## Q1KLB4 Putative aldo-keto reductase family 1 member C1 in Sus scrofa

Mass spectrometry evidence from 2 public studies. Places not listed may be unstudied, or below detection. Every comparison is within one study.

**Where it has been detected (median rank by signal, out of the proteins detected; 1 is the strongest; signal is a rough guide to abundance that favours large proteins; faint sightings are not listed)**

* bladder urothelium  no. 280 of 490 (1 study)

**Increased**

* 240 days vs 60 days of age — backfat of Ningxiang barrow pigs — 2.2-fold (n=3)
* 360 days vs 60 days of age — backfat of Ningxiang barrow pigs — 1.9-fold (n=3)